## Zwilch (Protein zwilch) in Rattus norvegicus [D3ZG58]

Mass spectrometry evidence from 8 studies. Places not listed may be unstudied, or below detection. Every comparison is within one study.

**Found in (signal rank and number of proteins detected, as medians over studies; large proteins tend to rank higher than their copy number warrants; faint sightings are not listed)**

• INS-1E cells  rank 2800 of 10000 (1 study)
• astrocytes  rank 2000 of 3700 (1 study)
• heart primordium  rank 2800 of 7200 (1 study)
• primitive heart tube  rank 3100 of 7100 (1 study)
• spermatocytes  rank 2600 of 4300 (1 study)
• cardiomyocytes  rank 3200 of 5500 (1 study)
• cultured neuronal cells  rank 3700 of 6300 (1 study)

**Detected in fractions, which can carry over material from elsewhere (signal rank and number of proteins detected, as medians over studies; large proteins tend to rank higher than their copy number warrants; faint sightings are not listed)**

• INS-1E cells, cytoplasm  rank 1300 of 6800 (1 study)

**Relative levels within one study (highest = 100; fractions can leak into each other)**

• fractions of INS-1E cells: cytoplasm 100, whole 30, nucleus 8, membranes 2

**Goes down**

• 7-day myotubes vs undifferentiated myoblasts, in membrane-enriched fraction of rat L6 myoblast cell line differentiated into myotubes: 1.4x (n=3)
• Torin1 vs untreated, wild type, in rat RCS chondrosarcoma cells: 1.9x (n=4)
• Torin1 vs untreated, Tex264 knockout, in rat RCS chondrosarcoma cells: 1.7x (n=4)

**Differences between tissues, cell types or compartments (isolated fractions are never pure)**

• cytoplasm vs total lysate, in Rattus norvegicus INS-1E cells: 2.3x higher (n=3)
• membrane fraction vs total lysate, in Rattus norvegicus INS-1E cells: 11x lower (n=3)
• nucleus vs total lysate, in Rattus norvegicus INS-1E cells: 3.9x lower (n=3)